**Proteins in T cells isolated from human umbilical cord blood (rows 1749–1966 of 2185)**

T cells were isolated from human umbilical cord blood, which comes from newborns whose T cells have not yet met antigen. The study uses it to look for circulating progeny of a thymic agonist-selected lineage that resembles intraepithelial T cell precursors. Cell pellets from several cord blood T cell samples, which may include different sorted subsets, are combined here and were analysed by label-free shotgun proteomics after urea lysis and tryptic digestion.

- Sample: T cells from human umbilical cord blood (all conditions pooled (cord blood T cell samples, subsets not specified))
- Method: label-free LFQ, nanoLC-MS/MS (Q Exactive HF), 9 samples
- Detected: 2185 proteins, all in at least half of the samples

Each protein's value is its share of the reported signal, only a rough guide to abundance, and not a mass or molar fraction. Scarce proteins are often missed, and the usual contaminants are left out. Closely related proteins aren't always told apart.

5'-nucleotidase domain-containing protein 1 (NT5DC1): 24 ppm, detected in 8 of 9; COP9 signalosome complex subunit 1 (GPS1): 24 ppm, detected in 7 of 9; GDP-mannose 4,6 dehydratase (GMDS): 24 ppm, detected in 7 of 9; Transcription factor Sp1 (SP1): 24 ppm; FK506-binding protein 15 (FKBP15): 24 ppm, detected in 8 of 9; Synaptosomal-associated protein 23 (SNAP23): 24 ppm, detected in 7 of 9; Phosphoprotein associated with glycosphingolipid-enriched microdomains 1 (PAG1): 24 ppm, detected in 6 of 9; Acyl-coenzyme A thioesterase 1 (ACOT1): 24 ppm, detected in 6 of 9; NF-kappa-B essential modulator (IKBKG): 24 ppm, detected in 8 of 9; Beta-catenin-like protein 1 (CTNNBL1): 24 ppm, detected in 7 of 9; Ubiquitin thioesterase otulin (OTULIN): 24 ppm, detected in 6 of 9; RUN and FYVE domain-containing protein 1 (RUFY1): 24 ppm; BRISC and BRCA1-A complex member 2 (BABAM2): 24 ppm, detected in 7 of 9; Methylosome subunit pICln (CLNS1A): 24 ppm, detected in 7 of 9; (E3-independent) E2 ubiquitin-conjugating enzyme (UBE2O): 24 ppm, detected in 6 of 9; Cytosolic Fe-S cluster assembly factor NUBP2 (NUBP2): 24 ppm, detected in 8 of 9; Arylsulfatase A (ARSA): 23 ppm, detected in 8 of 9; Ubiquitin-like modifier-activating enzyme 5 (UBA5): 23 ppm, detected in 8 of 9; Peptidyl-prolyl cis-trans isomerase D (PPID): 23 ppm, detected in 8 of 9; Surfeit locus protein 4 (SURF4): 23 ppm; Glutamate-rich WD repeat-containing protein 1 (GRWD1): 23 ppm, detected in 7 of 9; SH2/SH3 adapter protein NCK1 (NCK1): 23 ppm, detected in 7 of 9; Leucine-rich repeat and calponin homology domain-containing protein 4 (LRCH4): 23 ppm, detected in 6 of 9; Thioredoxin, mitochondrial (TXN2): 23 ppm, detected in 8 of 9; Dehydrogenase/reductase SDR family member 7 (DHRS7): 23 ppm, detected in 8 of 9.
Thymidylate kinase (DTYMK): 23 ppm, detected in 8 of 9; DNA-directed RNA polymerase II subunit RPB4 (POLR2D): 23 ppm, detected in 8 of 9; Phosphofurin acidic cluster sorting protein 1 (PACS1): 23 ppm, detected in 6 of 9; Lymphoid enhancer-binding factor 1 (LEF1/TCF7L2): 23 ppm, detected in 7 of 9; Amino acid transporter heavy chain SLC3A2 (SLC3A2): 23 ppm, detected in 5 of 9; SEC23-interacting protein (SEC23IP): 23 ppm, detected in 6 of 9; Cathepsin W (CTSW): 23 ppm, detected in 6 of 9; Small EDRK-rich factor 2 (SERF2): 22 ppm, detected in 6 of 9; Methylcrotonoyl-CoA carboxylase beta chain, mitochondrial (MCCC2): 22 ppm, detected in 7 of 9; Oxysterol-binding protein-related protein 8 (OSBPL8): 22 ppm, detected in 7 of 9; Protein PRRC2C (PRRC2C): 22 ppm; CCR4-NOT transcription complex subunit 1 (CNOT1): 22 ppm, detected in 7 of 9; A-kinase anchor protein 13 (AKAP13): 22 ppm, detected in 8 of 9; Very-long-chain (3R)-3-hydroxyacyl-CoA dehydratase 3 (HACD3): 22 ppm, detected in 6 of 9; Gasdermin-D (GSDMD): 22 ppm, detected in 8 of 9; Triokinase/FMN cyclase (TKFC): 22 ppm; Exportin-7 (XPO7): 22 ppm; Multifunctional methyltransferase subunit TRM112-like protein (TRMT112): 22 ppm, detected in 8 of 9; Serine/threonine-protein phosphatase 6 regulatory subunit 3 (PPP6R3): 22 ppm, detected in 6 of 9; AT-rich interactive domain-containing protein 1A (ARID1A): 22 ppm, detected in 8 of 9; Protein RER1 (RER1): 22 ppm, detected in 7 of 9; UDP-N-acetylglucosamine--peptide N-acetylglucosaminyltransferase 110 kDa subunit (OGT): 22 ppm, detected in 7 of 9; Mitochondrial-processing peptidase subunit alpha (PMPCA): 22 ppm, detected in 7 of 9; Interferon regulatory factor 2-binding protein 2 (IRF2BP2): 22 ppm, detected in 6 of 9; Isocitrate dehydrogenase [NAD] subunit gamma, mitochondrial (IDH3G): 22 ppm, detected in 5 of 9.
Thioredoxin-related transmembrane protein 4 (TMX4): 22 ppm; Ubiquitin carboxyl-terminal hydrolase isozyme L5 (UCHL5): 22 ppm, detected in 6 of 9; Signal-regulatory protein gamma (SIRPG): 22 ppm, detected in 8 of 9; NADH dehydrogenase [ubiquinone] 1 beta subcomplex subunit 11, mitochondrial (NDUFB11): 21 ppm, detected in 6 of 9; Signal peptidase complex catalytic subunit SEC11A (SEC11A): 21 ppm, detected in 8 of 9; (3R)-3-hydroxyacyl-CoA dehydrogenase (HSD17B8): 21 ppm, detected in 6 of 9; ATP-dependent RNA helicase DDX24 (DDX24): 21 ppm, detected in 8 of 9; Serine/threonine-protein phosphatase 4 regulatory subunit 3A (PPP4R3A): 21 ppm, detected in 7 of 9; Ubiquitin-like-conjugating enzyme ATG3 (ATG3): 21 ppm, detected in 7 of 9; Aminoacyl tRNA synthase complex-interacting multifunctional protein 2 (AIMP2): 21 ppm, detected in 8 of 9; Ribosome biogenesis regulatory protein homolog (RRS1): 21 ppm, detected in 7 of 9; dCTP pyrophosphatase 1 (DCTPP1): 21 ppm, detected in 7 of 9; THO complex subunit 1 (THOC1): 21 ppm, detected in 6 of 9; Testis-expressed protein 10 (TEX10): 21 ppm, detected in 7 of 9; Protein MIX23 (MIX23): 21 ppm, detected in 5 of 9; Unconventional myosin-XVIIIa (MYO18A): 21 ppm, detected in 7 of 9; WD repeat-containing protein 44 (WDR44): 21 ppm, detected in 6 of 9; U6 snRNA-associated Sm-like protein LSm1 (LSM1): 20 ppm, detected in 6 of 9; E3 ubiquitin-protein ligase TRIP12 (TRIP12): 20 ppm, detected in 7 of 9; Cytochrome c oxidase assembly factor 6 homolog (COA6): 20 ppm, detected in 5 of 9; Glutaryl-CoA dehydrogenase, mitochondrial (GCDH): 20 ppm; Acyl-coenzyme A thioesterase 13 (ACOT13): 20 ppm, detected in 7 of 9; Inactive C-alpha-formylglycine-generating enzyme 2 (SUMF2): 20 ppm, detected in 7 of 9; Glycolipid transfer protein (GLTP): 20 ppm, detected in 8 of 9; E3 ubiquitin-protein ligase RING1 (RING1): 20 ppm, detected in 7 of 9.
Damage-control phosphatase ARMT1 (ARMT1): 20 ppm, detected in 7 of 9; Cytoplasmic aconitate hydratase (ACO1): 20 ppm, detected in 6 of 9; Protein KRI1 homolog (KRI1): 20 ppm, detected in 7 of 9; Ubiquitin-conjugating enzyme E2 G1 (UBE2G1): 20 ppm, detected in 8 of 9; AP-2 complex subunit alpha-1 (AP2A1): 20 ppm, detected in 6 of 9; HLA class I histocompatibility antigen, alpha chain E (HLA-E): 20 ppm, detected in 7 of 9; Nucleoporin SEH1 (SEH1L): 20 ppm, detected in 6 of 9; Histone chaperone ASF1A (ASF1A): 20 ppm, detected in 5 of 9; Signal recognition particle receptor subunit beta (SRPRB): 20 ppm, detected in 5 of 9; Pleckstrin (PLEK): 20 ppm, detected in 6 of 9; Glucosamine-6-phosphate deaminase 1 (GNPDA1): 20 ppm, detected in 5 of 9; Large ribosomal subunit protein eL38 (RPL38): 20 ppm, detected in 5 of 9; Betaine--homocysteine S-methyltransferase 1 (BHMT/BHMT2): 20 ppm, detected in 6 of 9; Intermembrane lipid transfer protein VPS13C (VPS13C): 20 ppm, detected in 6 of 9; RRP12-like protein (RRP12): 19 ppm, detected in 6 of 9; Amidophosphoribosyltransferase (PPAT): 19 ppm, detected in 6 of 9; Cleavage and polyadenylation specificity factor subunit 3 (CPSF3): 19 ppm, detected in 5 of 9; Mitochondrial import receptor subunit TOM40 homolog (TOMM40): 19 ppm, detected in 7 of 9; Early endosome antigen 1 (EEA1): 19 ppm, detected in 7 of 9; Lipoamide acyltransferase component of branched-chain alpha-keto acid dehydrogenase complex, mitochondrial (DBT): 19 ppm, detected in 8 of 9; Ras association domain-containing protein 5 (RASSF5): 19 ppm, detected in 7 of 9; Presequence protease, mitochondrial (PITRM1): 19 ppm, detected in 6 of 9; Kinesin light chain 1 (KLC1): 19 ppm, detected in 6 of 9; Rho GTPase-activating protein 9 (ARHGAP9): 19 ppm; Gamma-parvin (PARVG): 19 ppm.
Ribosome maturation protein SBDS (SBDS): 19 ppm, detected in 6 of 9; Immunoglobulin lambda-1 light chain (IGLL5/IGLC3/IGLC2/…): 19 ppm, detected in 5 of 9; Frataxin, mitochondrial (FXN): 19 ppm, detected in 5 of 9; CDGSH iron-sulfur domain-containing protein 2 (CISD2): 19 ppm; Ubiquitin recognition factor in ER-associated degradation protein 1 (UFD1): 19 ppm; Beta-arrestin-1 (ARRB1): 19 ppm, detected in 7 of 9; Vesicle-associated membrane protein 2 (VAMP2): 19 ppm, detected in 6 of 9; DNA replication licensing factor MCM2 (MCM2): 19 ppm, detected in 7 of 9; T-cell differentiation antigen CD6 (CD6): 19 ppm, detected in 5 of 9; Transforming acidic coiled-coil-containing protein 3 (TACC3): 19 ppm, detected in 7 of 9; Ras suppressor protein 1 (RSU1): 19 ppm, detected in 8 of 9; Phosphomannomutase 2 (PMM2): 19 ppm, detected in 6 of 9; Serine/threonine-protein kinase TAO3 (TAOK3): 19 ppm, detected in 6 of 9; Fatty acid synthase (FASN): 19 ppm, detected in 7 of 9; Aspartate--tRNA ligase, mitochondrial (DARS2): 19 ppm, detected in 8 of 9; Peptidyl-prolyl cis-trans isomerase E (PPIE): 18 ppm; RNA helicase aquarius (AQR): 18 ppm, detected in 7 of 9; CWF19-like protein 1 (CWF19L1): 18 ppm, detected in 7 of 9; 2-oxoisovalerate dehydrogenase subunit beta, mitochondrial (BCKDHB): 18 ppm, detected in 7 of 9; Caspase recruitment domain-containing protein 16 (CARD16): 18 ppm, detected in 7 of 9; [Pyruvate dehydrogenase [acetyl-transferring]]-phosphatase 1, mitochondrial (PDP1): 18 ppm; Polyadenylate-binding protein-interacting protein 2 (PAIP2): 18 ppm, detected in 7 of 9; NADH dehydrogenase [ubiquinone] 1 beta subcomplex subunit 8, mitochondrial (NDUFB8): 18 ppm, detected in 5 of 9; BRCA2 and CDKN1A-interacting protein (BCCIP): 18 ppm, detected in 7 of 9; Ragulator complex protein LAMTOR1 (LAMTOR1): 18 ppm, detected in 7 of 9.
Haloacid dehalogenase-like hydrolase domain-containing 5 (HDHD5): 18 ppm, detected in 6 of 9; Ubiquitin-conjugating enzyme E2 K (UBE2K): 18 ppm, detected in 5 of 9; Ubiquitin carboxyl-terminal hydrolase 24 (USP24): 18 ppm, detected in 7 of 9; Carnitine O-palmitoyltransferase 2, mitochondrial (CPT2): 18 ppm, detected in 6 of 9; N(6)-adenosine-methyltransferase catalytic subunit METTL3 (METTL3): 18 ppm, detected in 6 of 9; Vacuolar protein-sorting-associated protein 25 (VPS25): 18 ppm, detected in 7 of 9; Prefoldin subunit 3 (VBP1): 18 ppm; Malonate--CoA ligase ACSF3, mitochondrial (ACSF3): 18 ppm, detected in 6 of 9; U3 small nucleolar ribonucleoprotein protein MPP10 (MPHOSPH10): 18 ppm, detected in 8 of 9; RNA-binding protein 26 (RBM26): 18 ppm, detected in 6 of 9; N-acetyltaurine hydrolase (PTER): 18 ppm, detected in 6 of 9; Transmembrane 9 superfamily member 3 (TM9SF3): 18 ppm, detected in 6 of 9; Importin subunit alpha-7 (KPNA6/KPNA5): 18 ppm, detected in 8 of 9; Ras GTPase-activating protein-binding protein 2 (G3BP2): 18 ppm, detected in 6 of 9; Ras-related protein Rab-5B (RAB5B): 18 ppm; FLYWCH family member 2 (FLYWCH2): 18 ppm, detected in 6 of 9; Hepatoma-derived growth factor-related protein 3 (HDGFL3): 17 ppm, detected in 5 of 9; Protein SSXT (SS18): 17 ppm, detected in 6 of 9; Solute carrier family 2, facilitated glucose transporter member 3 (SLC2A3/SLC2A14): 17 ppm, detected in 7 of 9; UBX domain-containing protein 7 (UBXN7): 17 ppm, detected in 5 of 9; Bis(5'-adenosyl)-triphosphatase ENPP4 (ENPP4): 17 ppm; Charged multivesicular body protein 7 (CHMP7): 17 ppm, detected in 7 of 9; Short-chain specific acyl-CoA dehydrogenase, mitochondrial (ACADS): 17 ppm, detected in 6 of 9; Interferon-induced GTP-binding protein Mx2 (MX2): 17 ppm, detected in 6 of 9; Polyribonucleotide nucleotidyltransferase 1, mitochondrial (PNPT1): 17 ppm, detected in 6 of 9.
Sec1 family domain-containing protein 1 (SCFD1): 17 ppm, detected in 6 of 9; 3-mercaptopyruvate sulfurtransferase (MPST): 17 ppm, detected in 5 of 9; Reticulocalbin-2 (RCN2): 17 ppm, detected in 6 of 9; Aldehyde dehydrogenase, mitochondrial (ALDH2): 17 ppm, detected in 7 of 9; Eukaryotic translation elongation factor 1 epsilon-1 (EEF1E1): 17 ppm, detected in 7 of 9; ADP-ribose glycohydrolase OARD1 (OARD1): 17 ppm, detected in 6 of 9; ADP-ribosyl cyclase/cyclic ADP-ribose hydrolase 1 (CD38): 17 ppm, detected in 6 of 9; Ubiquitin carboxyl-terminal hydrolase 15 (USP15): 17 ppm; Delta-1-pyrroline-5-carboxylate synthase (ALDH18A1): 17 ppm; CAAX prenyl protease 1 homolog (ZMPSTE24): 17 ppm, detected in 7 of 9; Negative elongation factor A (NELFA): 17 ppm, detected in 6 of 9; Lariat debranching enzyme (DBR1): 17 ppm, detected in 6 of 9; Serpin B8 (SERPINB8): 17 ppm, detected in 6 of 9; Protein transport protein Sec16A (SEC16A): 17 ppm, detected in 7 of 9; Peroxiredoxin-4 (PRDX4): 17 ppm, detected in 6 of 9; Charged multivesicular body protein 5 (CHMP5): 17 ppm, detected in 7 of 9; NADH dehydrogenase [ubiquinone] 1 beta subcomplex subunit 5, mitochondrial (NDUFB5): 17 ppm, detected in 5 of 9; Uncharacterized protein FLJ45252 (Q6ZSR9): 17 ppm, detected in 7 of 9; Saccharopine dehydrogenase-like oxidoreductase (SCCPDH): 17 ppm, detected in 7 of 9; 5'-AMP-activated protein kinase catalytic subunit alpha-1 (PRKAA1): 16 ppm, detected in 6 of 9; Chaperone Ric-8A (RIC8A): 16 ppm, detected in 7 of 9; Mitochondrial-processing peptidase subunit beta (PMPCB): 16 ppm, detected in 7 of 9; Protein NipSnap homolog 2 (NIPSNAP2): 16 ppm, detected in 7 of 9; Ras-related protein Rap-1A (RAP1A): 16 ppm, detected in 5 of 9; Charged multivesicular body protein 2b (CHMP2B): 16 ppm, detected in 6 of 9.
TP53-binding protein 1 (TP53BP1): 16 ppm, detected in 6 of 9; Polymerase delta-interacting protein 3 (POLDIP3): 16 ppm, detected in 6 of 9; L-aminoadipate-semialdehyde dehydrogenase-phosphopantetheinyl transferase (AASDHPPT): 16 ppm, detected in 7 of 9; Nicotinate phosphoribosyltransferase (NAPRT): 16 ppm, detected in 8 of 9; DNA replication licensing factor MCM5 (MCM5): 16 ppm, detected in 5 of 9; Choline transporter-like protein 2 (SLC44A2): 16 ppm, detected in 7 of 9; BRISC complex subunit Abraxas 2 (ABRAXAS2): 16 ppm, detected in 8 of 9; Coiled-coil domain-containing protein 124 (CCDC124): 16 ppm, detected in 5 of 9; MOB kinase activator 3A (MOB3A): 16 ppm, detected in 6 of 9; DCN1-like protein 1 (DCUN1D1): 16 ppm, detected in 5 of 9; Protein RRP5 homolog (PDCD11): 16 ppm, detected in 6 of 9; Cytochrome b5 (CYB5A): 16 ppm, detected in 6 of 9; DDRGK domain-containing protein 1 (DDRGK1): 16 ppm, detected in 8 of 9; ADP-dependent glucokinase (ADPGK): 16 ppm, detected in 6 of 9; Transcription and mRNA export factor ENY2 (ENY2): 16 ppm, detected in 7 of 9; Zinc finger CCCH domain-containing protein 14 (ZC3H14): 16 ppm, detected in 7 of 9; Phosphatidylinositol-binding clathrin assembly protein (PICALM): 15 ppm, detected in 6 of 9; AP-3 complex subunit delta-1 (AP3D1): 15 ppm, detected in 7 of 9; Zinc finger CCCH domain-containing protein 13 (ZC3H13): 15 ppm, detected in 7 of 9; E3 ubiquitin-protein ligase BRE1A (RNF20): 15 ppm, detected in 7 of 9; Zinc finger CCCH domain-containing protein 11A (ZC3H11A): 15 ppm, detected in 7 of 9; Ras-related protein Rab-21 (RAB21): 15 ppm, detected in 6 of 9; Kynurenine--oxoglutarate transaminase 3 (KYAT3): 15 ppm, detected in 6 of 9; Ribosomal biogenesis protein LAS1L (LAS1L): 15 ppm, detected in 5 of 9; Translocation protein SEC62 (SEC62): 15 ppm, detected in 6 of 9.
Phosphatidylinositol 3,4,5-trisphosphate-dependent Rac exchanger 1 protein (PREX1): 15 ppm, detected in 7 of 9; 1,4-alpha-glucan-branching enzyme (GBE1): 15 ppm, detected in 7 of 9; THO complex subunit 5 (THOC5): 15 ppm, detected in 8 of 9; Eukaryotic translation initiation factor 4 gamma 2 (EIF4G2): 15 ppm; Negative elongation factor B (NELFB): 15 ppm, detected in 8 of 9; Exosome complex exonuclease RRP44 (DIS3): 15 ppm, detected in 7 of 9; Glycogen debranching enzyme (AGL): 15 ppm, detected in 7 of 9; Pyrin and HIN domain-containing protein 1 (PYHIN1): 15 ppm, detected in 6 of 9; Signaling threshold-regulating transmembrane adapter 1 (SIT1): 15 ppm, detected in 5 of 9; BRISC and BRCA1-A complex member 1 (BABAM1): 15 ppm, detected in 5 of 9; Peroxisomal multifunctional enzyme type 2 (HSD17B4): 15 ppm, detected in 7 of 9; Isochorismatase domain-containing protein 1 (ISOC1): 14 ppm, detected in 6 of 9; tRNA methyltransferase 10 homolog C (TRMT10C): 14 ppm, detected in 6 of 9; Charged multivesicular body protein 1b (CHMP1B): 14 ppm, detected in 5 of 9; Protein SAAL1 (SAAL1): 14 ppm, detected in 5 of 9; DNA dC->dU-editing enzyme APOBEC-3C (APOBEC3C): 14 ppm, detected in 8 of 9; Guanine nucleotide-binding protein-like 3 (GNL3): 14 ppm, detected in 6 of 9; Exosome complex component 10 (EXOSC10): 14 ppm, detected in 7 of 9.